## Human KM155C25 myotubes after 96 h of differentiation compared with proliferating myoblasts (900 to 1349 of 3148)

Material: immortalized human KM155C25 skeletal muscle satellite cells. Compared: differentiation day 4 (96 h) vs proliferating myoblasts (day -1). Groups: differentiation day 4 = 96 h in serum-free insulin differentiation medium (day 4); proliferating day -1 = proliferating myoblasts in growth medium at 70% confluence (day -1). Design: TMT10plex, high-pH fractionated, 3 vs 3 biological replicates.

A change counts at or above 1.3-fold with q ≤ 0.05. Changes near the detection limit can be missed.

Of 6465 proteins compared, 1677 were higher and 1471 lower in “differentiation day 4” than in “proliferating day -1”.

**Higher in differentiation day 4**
ZNF618 | 1.8×, 3/3 agree
LSS | 1.8×, 3/3 agree
MTCL1 | 1.8×, 3/3 agree
FDFT1 | 1.8×, 3/3 agree
MACROH2A2 | 1.8×, 3/3 agree
HADH | 1.8×, 3/3 agree
ITGA7 | 1.8×, 3/3 agree
CUL5 | 1.8×, 3/3 agree
IVD | 1.8×, 3/3 agree
PALMD | 1.8×, 3/3 agree
NDUFB5 | 1.8×, 3/3 agree
INPP5K | 1.8×, 3/3 agree
CAMK2G | 1.8×, 3/3 agree
ALDH1L2 | 1.8×, 3/3 agree
ALDH3A2 | 1.8×, 3/3 agree
TMEM120A | 1.8×, 3/3 agree
MICAL1 | 1.8×, 3/3 agree
MXRA7 | 1.8×, 3/3 agree
FHL3 | 1.8×, 3/3 agree
TKFC | 1.8×, 3/3 agree
UTRN | 1.8×, 3/3 agree
IDUA | 1.8×, 3/3 agree
SLC35B1 | 1.8×, 3/3 agree
HSPB7 | 1.8×, 3/3 agree
P4HA1 | 1.8×, 3/3 agree
TST | 1.8×, 3/3 agree
ZSCAN18 | 1.8×, 3/3 agree
ALDOA | 1.8×, 3/3 agree
KIF13B | 1.8×, 3/3 agree
PDGFRB | 1.8×, 3/3 agree
MUSK | 1.8×, 3/3 agree
SLC41A3 | 1.8×, 3/3 agree
JPT1 | 1.8×, 3/3 agree
SELENBP1 | 1.8×, 3/3 agree
HSD17B8 | 1.8×, 3/3 agree
ANO6 | 1.8×, 3/3 agree
USO1 | 1.8×, 3/3 agree
TAP2 | 1.8×, 3/3 agree
ATP5PF | 1.8×, 3/3 agree
SLC20A2 | 1.8×, 3/3 agree
CCDC9B | 1.8×, 3/3 agree
CHID1 | 1.8×, 3/3 agree
HECW2 | 1.8×, 3/3 agree
FYTTD1 | 1.8×, 3/3 agree
MYEF2 | 1.8×, 3/3 agree
AJUBA | 1.8×, 3/3 agree
FBXW8 | 1.8×, 3/3 agree
MPV17 | 1.8×, 3/3 agree
PNPLA2 | 1.8×, 3/3 agree
TNFAIP2 | 1.8×, 3/3 agree
CRAT | 1.8×, 3/3 agree
PTPRS | 1.8×, 3/3 agree
IGFBP5 | 1.8×, 3/3 agree
TMEM109 | 1.8×, 3/3 agree
TMED3 | 1.8×, 3/3 agree
TMEM86A | 1.8×, 3/3 agree
SYNE1 | 1.8×, 3/3 agree
OLA1 | 1.8×, 3/3 agree
NDUFB3 | 1.8×, 3/3 agree
BCAS3 | 1.8×, 3/3 agree
ADGRE2 | 1.8×, 3/3 agree
EFHD2 | 1.8×, 3/3 agree
MRPS10 | 1.8×, 3/3 agree
HIP1 | 1.8×, 3/3 agree
STAT3 | 1.8×, 3/3 agree
HLA-A | 1.8×, 3/3 agree
TUFT1 | 1.8×, 3/3 agree
TRAF4 | 1.8×, 3/3 agree
TOLLIP | 1.8×, 3/3 agree
MTSS1 | 1.8×, 3/3 agree
CDC42EP2 | 1.8×, 3/3 agree
PCCA | 1.8×, 3/3 agree
TTC39B | 1.8×, 3/3 agree
STRN3 | 1.8×, 3/3 agree
LRBA | 1.8×, 3/3 agree
C19orf47 | 1.8×, 3/3 agree
CTSA | 1.7×, 3/3 agree
FECH | 1.7×, 3/3 agree
GALNS | 1.7×, 3/3 agree
NES | 1.7×, 3/3 agree
PTGR2 | 1.7×, 3/3 agree
TRAK1 | 1.7×, 3/3 agree
HOOK2 | 1.7×, 3/3 agree
HSPG2 | 1.7×, 3/3 agree
FAM117B | 1.7×, 3/3 agree
CPEB4 | 1.7×, 3/3 agree
HTATSF1 | 1.7×, 3/3 agree
CAMK2D | 1.7×, 3/3 agree
USP13 | 1.7×, 3/3 agree
GOLGA2 | 1.7×, 3/3 agree
FAM8A1 | 1.7×, 3/3 agree
TBCEL | 1.7×, 3/3 agree
CPQ | 1.7×, 3/3 agree
EEF1D | 1.7×, 3/3 agree
COQ5 | 1.7×, 3/3 agree
RELL1 | 1.7×, 3/3 agree
MEF2D | 1.7×, 3/3 agree
CEP170B | 1.7×, 3/3 agree
KLC2 | 1.7×, 3/3 agree
SH2B2 | 1.7×, 3/3 agree
OGDH | 1.7×, 3/3 agree
MICU2 | 1.7×, 3/3 agree
PLGRKT | 1.7×, 3/3 agree
NDUFA6 | 1.7×, 3/3 agree
MCCC1 | 1.7×, 3/3 agree
CCDC51 | 1.7×, 3/3 agree
NAGLU | 1.7×, 3/3 agree
CES2 | 1.7×, 3/3 agree
NECTIN1 | 1.7×, 3/3 agree
PRMT1 | 1.7×, 3/3 agree
SLC26A6 | 1.7×, 3/3 agree
SLC27A1 | 1.7×, 3/3 agree
ARHGEF17 | 1.7×, 3/3 agree
TMT1A | 1.7×, 3/3 agree
MICU1 | 1.7×, 3/3 agree
CNPY4 | 1.7×, 3/3 agree
TIMM44 | 1.7×, 3/3 agree
CYB5B | 1.7×, 3/3 agree
HSD17B4 | 1.7×, 3/3 agree
LONP1 | 1.7×, 3/3 agree
PRKAB1 | 1.7×, 3/3 agree
NUDT16L1 | 1.7×, 3/3 agree
HSPA12A | 1.7×, 3/3 agree
BPHL | 1.7×, 3/3 agree
TIMM8B | 1.7×, 3/3 agree
CD276 | 1.7×, 3/3 agree
BCL2L13 | 1.7×, 3/3 agree
CELF1 | 1.7×, 3/3 agree
TOM1L2 | 1.7×, 3/3 agree
SERINC1 | 1.7×, 3/3 agree
LARP6 | 1.7×, 3/3 agree
ATP1A1 | 1.7×, 3/3 agree
GCSH | 1.7×, 3/3 agree
ZNF512B | 1.7×, 3/3 agree
COL6A2 | 1.7×, 3/3 agree
ETFDH | 1.7×, 3/3 agree
TIMM8A | 1.7×, 3/3 agree
PPP1R11 | 1.7×, 3/3 agree
SURF1 | 1.7×, 3/3 agree
KCTD12 | 1.7×, 3/3 agree
HSD17B10 | 1.7×, 3/3 agree
ATP5IF1 | 1.7×, 3/3 agree
NNT | 1.7×, 3/3 agree
ATP2A2 | 1.7×, 3/3 agree
CDS2 | 1.7×, 3/3 agree
ACSF3 | 1.7×, 3/3 agree
RMDN3 | 1.7×, 3/3 agree
POMP | 1.7×, 3/3 agree
HDHD5 | 1.7×, 3/3 agree
STIM2 | 1.7×, 3/3 agree
CHRNA1 | 1.7×, 3/3 agree
SLC25A11 | 1.7×, 3/3 agree
SPATS2L | 1.7×, 3/3 agree
TMEM70 | 1.7×, 3/3 agree
CDK5RAP2 | 1.7×, 3/3 agree
LLPH | 1.7×, 3/3 agree
PCYOX1L | 1.7×, 3/3 agree
VPS36 | 1.7×, 3/3 agree
GUK1 | 1.7×, 3/3 agree
TMEM134 | 1.7×, 3/3 agree
MTMR12 | 1.7×, 3/3 agree
HECTD4 | 1.7×, 3/3 agree
CYP27A1 | 1.7×, 3/3 agree
CNNM3 | 1.7×, 3/3 agree
NUCKS1 | 1.7×, 3/3 agree
KIF5B | 1.7×, 3/3 agree
SDF2L1 | 1.7×, 3/3 agree
SCRN3 | 1.7×, 3/3 agree
PLEKHA1 | 1.7×, 3/3 agree
CDK5 | 1.7×, 3/3 agree
C2orf76 | 1.7×, 3/3 agree
IRGQ | 1.7×, 3/3 agree
CAPZA2 | 1.7×, 3/3 agree
ARHGEF7 | 1.6×, 3/3 agree
TRAFD1 | 1.6×, 3/3 agree
WARS1 | 1.6×, 3/3 agree
RICTOR | 1.6×, 3/3 agree
PEX14 | 1.6×, 3/3 agree
ATP5PD | 1.6×, 3/3 agree
ERMP1 | 1.6×, 3/3 agree
HSPA5 | 1.6×, 3/3 agree
TSPAN3 | 1.6×, 3/3 agree
ATP5F1C | 1.6×, 3/3 agree
TSR2 | 1.6×, 3/3 agree
QSOX2 | 1.6×, 3/3 agree
ACOT11 | 1.6×, 3/3 agree
S100A10 | 1.6×, 3/3 agree
NFKB2 | 1.6×, 3/3 agree
NME3 | 1.6×, 3/3 agree
CRBN | 1.6×, 3/3 agree
DNAJC5 | 1.6×, 3/3 agree
DSTN | 1.6×, 3/3 agree
GET4 | 1.6×, 3/3 agree
CRTC1 | 1.6×, 3/3 agree
NDUFV2 | 1.6×, 3/3 agree
GSN | 1.6×, 3/3 agree
GSTM2 | 1.6×, 3/3 agree
SOD2 | 1.6×, 3/3 agree
GCDH | 1.6×, 3/3 agree
GAMT | 1.6×, 3/3 agree
NUMBL | 1.6×, 3/3 agree
RTCA | 1.6×, 3/3 agree
AKR1A1 | 1.6×, 3/3 agree
SMIM7 | 1.6×, 3/3 agree
KLC1 | 1.6×, 3/3 agree
RPP40 | 1.6×, 3/3 agree
RAB15 | 1.6×, 3/3 agree
PSPH | 1.6×, 3/3 agree
WDR59 | 1.6×, 3/3 agree
PRDX6 | 1.6×, 3/3 agree
MFGE8 | 1.6×, 3/3 agree
FNBP1 | 1.6×, 3/3 agree
SARS2 | 1.6×, 3/3 agree
PIGN | 1.6×, 3/3 agree
VDAC3 | 1.6×, 3/3 agree
NOL3 | 1.6×, 3/3 agree
DNAJC16 | 1.6×, 3/3 agree
TAP1 | 1.6×, 3/3 agree
ACAD8 | 1.6×, 3/3 agree
TP53BP1 | 1.6×, 3/3 agree
LSM14A | 1.6×, 3/3 agree
MANBA | 1.6×, 3/3 agree
TOR3A | 1.6×, 3/3 agree
COA7 | 1.6×, 3/3 agree
ODR4 | 1.6×, 3/3 agree

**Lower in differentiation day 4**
CEP131 | 1.8×, 3/3 agree
RPLP0 | 1.8×, 3/3 agree
PTBP1 | 1.8×, 3/3 agree
DDX19A | 1.8×, 3/3 agree
THBS1 | 1.8×, 3/3 agree
ADSS2 | 1.8×, 3/3 agree
CSNK1G3 | 1.8×, 3/3 agree
TMEM87B | 1.8×, 3/3 agree
QSER1 | 1.8×, 3/3 agree
REXO2 | 1.8×, 3/3 agree
RPSA | 1.8×, 3/3 agree
DNAJA1 | 1.7×, 3/3 agree
TMA7 | 1.7×, 3/3 agree
CLIC1 | 1.7×, 3/3 agree
WDR1 | 1.7×, 3/3 agree
LRRC17 | 1.7×, 3/3 agree
ESD | 1.7×, 3/3 agree
GTF2E2 | 1.7×, 3/3 agree
OBI1 | 1.7×, 3/3 agree
NR2F2 | 1.7×, 3/3 agree
MYDGF | 1.7×, 3/3 agree
RFC2 | 1.7×, 3/3 agree
TRIOBP | 1.7×, 3/3 agree
ACTL6A | 1.7×, 3/3 agree
PHLDA1 | 1.7×, 3/3 agree
SLC1A5 | 1.7×, 3/3 agree
GLTP | 1.7×, 3/3 agree
PSTPIP2 | 1.7×, 3/3 agree
DTYMK | 1.7×, 3/3 agree
HMGA2 | 1.7×, 3/3 agree
DIAPH1 | 1.7×, 3/3 agree
KIFC1 | 1.7×, 3/3 agree
TMX2 | 1.7×, 3/3 agree
RPS7 | 1.7×, 3/3 agree
POGLUT3 | 1.7×, 3/3 agree
CSRP1 | 1.7×, 3/3 agree
CTPS1 | 1.7×, 3/3 agree
LRP1 | 1.7×, 3/3 agree
MYH9 | 1.7×, 3/3 agree
CLIC5 | 1.7×, 3/3 agree
CHTF18 | 1.7×, 3/3 agree
RAB7A | 1.7×, 3/3 agree
NOSIP | 1.7×, 3/3 agree
PPP1CA | 1.7×, 3/3 agree
MSH6 | 1.7×, 3/3 agree
TGFB1I1 | 1.7×, 3/3 agree
RPL5 | 1.7×, 3/3 agree
NCBP2 | 1.7×, 3/3 agree
ARPC1A | 1.7×, 3/3 agree
RNF34 | 1.7×, 3/3 agree
SUMO2 | 1.7×, 3/3 agree
HMGB3 | 1.7×, 3/3 agree
SERF2 | 1.7×, 3/3 agree
CBFB | 1.7×, 3/3 agree
RPL36 | 1.7×, 3/3 agree
ADAM19 | 1.7×, 3/3 agree
C1GALT1 | 1.7×, 3/3 agree
TONSL | 1.7×, 3/3 agree
RPS3A | 1.7×, 3/3 agree
RRBP1 | 1.7×, 3/3 agree
ARHGEF28 | 1.7×, 3/3 agree
WNT5A | 1.7×, 3/3 agree
PALM2AKAP2 | 1.7×, 3/3 agree
GLI3 | 1.7×, 3/3 agree
TTF2 | 1.7×, 3/3 agree
PICALM | 1.7×, 3/3 agree
CFAP20 | 1.7×, 3/3 agree
SLC39A10 | 1.7×, 3/3 agree
TMSB10 | 1.7×, 3/3 agree
ERRFI1 | 1.7×, 3/3 agree
TAX1BP3 | 1.7×, 3/3 agree
NLRP10 | 1.7×, 3/3 agree
PSIP1 | 1.7×, 3/3 agree
PLIN2 | 1.7×, 3/3 agree
NNMT | 1.7×, 3/3 agree
MGAT1 | 1.7×, 3/3 agree
CEP97 | 1.7×, 3/3 agree
CNN3 | 1.7×, 3/3 agree
NUP50 | 1.7×, 3/3 agree
LAMB1 | 1.7×, 3/3 agree
SUZ12 | 1.7×, 3/3 agree
UBA1 | 1.7×, 3/3 agree
EIF4EBP2 | 1.7×, 3/3 agree
BZW1 | 1.7×, 3/3 agree
PITPNA | 1.7×, 3/3 agree
CD63 | 1.7×, 3/3 agree
AHNAK | 1.7×, 3/3 agree
CRTAP | 1.7×, 3/3 agree
AP2B1 | 1.7×, 3/3 agree
GDI2 | 1.7×, 3/3 agree
YWHAQ | 1.7×, 3/3 agree
EIF4B | 1.7×, 3/3 agree
CDK4 | 1.7×, 3/3 agree
ENSA | 1.7×, 3/3 agree
MAPRE2 | 1.7×, 3/3 agree
MBIP | 1.7×, 3/3 agree
PXK | 1.7×, 3/3 agree
H4C1 | 1.7×, 3/3 agree
RHEB | 1.7×, 3/3 agree
MYO5A | 1.7×, 3/3 agree
UROD | 1.7×, 3/3 agree
GTF2F2 | 1.7×, 3/3 agree
CALM2 | 1.7×, 3/3 agree
ALDH1A1 | 1.7×, 3/3 agree
PODXL | 1.7×, 3/3 agree
RAB11FIP1 | 1.7×, 3/3 agree
H1-5 | 1.7×, 3/3 agree
NBN | 1.7×, 3/3 agree
PSMA3 | 1.7×, 3/3 agree
CEP192 | 1.7×, 3/3 agree
POLE3 | 1.7×, 3/3 agree
CDC123 | 1.7×, 3/3 agree
PXN | 1.7×, 3/3 agree
MARCKS | 1.7×, 3/3 agree
ZNF791 | 1.7×, 3/3 agree
CTTNBP2NL | 1.7×, 3/3 agree
CAPN2 | 1.7×, 3/3 agree
MYO19 | 1.7×, 3/3 agree
PFKP | 1.7×, 3/3 agree
SAMD1 | 1.7×, 3/3 agree
KIAA0586 | 1.7×, 3/3 agree
EFNB2 | 1.7×, 3/3 agree
ZYX | 1.7×, 3/3 agree
CAPN5 | 1.7×, 3/3 agree
SSB | 1.7×, 3/3 agree
PQBP1 | 1.6×, 3/3 agree
TUBB2B | 1.6×, 3/3 agree
TGFBR2 | 1.6×, 3/3 agree
CLTA | 1.6×, 3/3 agree
RFC1 | 1.6×, 3/3 agree
VRK1 | 1.6×, 3/3 agree
ZNF217 | 1.6×, 3/3 agree
CRACR2A | 1.6×, 3/3 agree
LIPA | 1.6×, 3/3 agree
CCT7 | 1.6×, 3/3 agree
TSR3 | 1.6×, 3/3 agree
CENPI | 1.6×, 3/3 agree
GXYLT1 | 1.6×, 3/3 agree
HMGN2 | 1.6×, 3/3 agree
PSMA7 | 1.6×, 3/3 agree
RPS11 | 1.6×, 3/3 agree
WLS | 1.6×, 3/3 agree
TUBB3 | 1.6×, 3/3 agree
FBN1 | 1.6×, 3/3 agree
BTF3L4 | 1.6×, 3/3 agree
SNU13 | 1.6×, 3/3 agree
EYA3 | 1.6×, 3/3 agree
ZFHX3 | 1.6×, 3/3 agree
CERS5 | 1.6×, 3/3 agree
SSR1 | 1.6×, 3/3 agree
RPL7 | 1.6×, 3/3 agree
BANF1 | 1.6×, 3/3 agree
CHST14 | 1.6×, 3/3 agree
OSBP2 | 1.6×, 3/3 agree
SIX1 | 1.6×, 3/3 agree
FRG1 | 1.6×, 3/3 agree
TOE1 | 1.6×, 3/3 agree
CLEC11A | 1.6×, 3/3 agree
SUPT16H | 1.6×, 3/3 agree
GAK | 1.6×, 3/3 agree
G3BP1 | 1.6×, 3/3 agree
COPE | 1.6×, 3/3 agree
TGFBI | 1.6×, 3/3 agree
CORO1C | 1.6×, 3/3 agree
RAI14 | 1.6×, 3/3 agree
UNC45A | 1.6×, 3/3 agree
C18orf32 | 1.6×, 3/3 agree
LPP | 1.6×, 3/3 agree
ZNF174 | 1.6×, 2/2 agree
EXOSC1 | 1.6×, 3/3 agree
TLE1 | 1.6×, 3/3 agree
SLC19A1 | 1.6×, 3/3 agree
EIF4A1 | 1.6×, 3/3 agree
ENAH | 1.6×, 3/3 agree
PPA1 | 1.6×, 3/3 agree
HDAC7 | 1.6×, 3/3 agree
AIDA | 1.6×, 3/3 agree
CBR1 | 1.6×, 3/3 agree
SRSF5 | 1.6×, 3/3 agree
WDR4 | 1.6×, 3/3 agree
RAB13 | 1.6×, 3/3 agree
CDK12 | 1.6×, 3/3 agree
RPL6 | 1.6×, 3/3 agree
POLR1F | 1.6×, 3/3 agree
REEP3 | 1.6×, 3/3 agree
BSG | 1.6×, 3/3 agree
BRD9 | 1.6×, 3/3 agree
PSMD4 | 1.6×, 3/3 agree
PRMT5 | 1.6×, 3/3 agree
STXBP4 | 1.6×, 3/3 agree
ACTR2 | 1.6×, 3/3 agree
PSME3 | 1.6×, 3/3 agree
USP7 | 1.6×, 3/3 agree
GNE | 1.6×, 3/3 agree
ITGA10 | 1.6×, 3/3 agree
MEX3D | 1.6×, 3/3 agree
POLA1 | 1.6×, 3/3 agree
TNFRSF10B | 1.6×, 3/3 agree
TXNDC9 | 1.6×, 3/3 agree
NFATC2IP | 1.6×, 3/3 agree
RBBP7 | 1.6×, 3/3 agree
ANTXR2 | 1.6×, 3/3 agree
NR2F1 | 1.6×, 3/3 agree
MDC1 | 1.6×, 3/3 agree
PDLIM7 | 1.6×, 3/3 agree
NSMCE2 | 1.6×, 3/3 agree
PSMB2 | 1.6×, 3/3 agree
GLUL | 1.6×, 3/3 agree
EPN2 | 1.6×, 3/3 agree
NQO1 | 1.6×, 3/3 agree
L3MBTL3 | 1.6×, 3/3 agree
MAP1B | 1.6×, 3/3 agree
PALLD | 1.6×, 3/3 agree
PAK4 | 1.6×, 3/3 agree
TGM2 | 1.6×, 3/3 agree
GRWD1 | 1.6×, 3/3 agree
ANKLE2 | 1.6×, 3/3 agree
MME | 1.6×, 3/3 agree
PWP1 | 1.6×, 3/3 agree
IGFBP7 | 1.6×, 3/3 agree
RPS14 | 1.6×, 3/3 agree
ZNF703 | 1.6×, 3/3 agree
HNRNPA2B1 | 1.6×, 3/3 agree
AGFG2 | 1.6×, 3/3 agree
C1GALT1C1 | 1.6×, 3/3 agree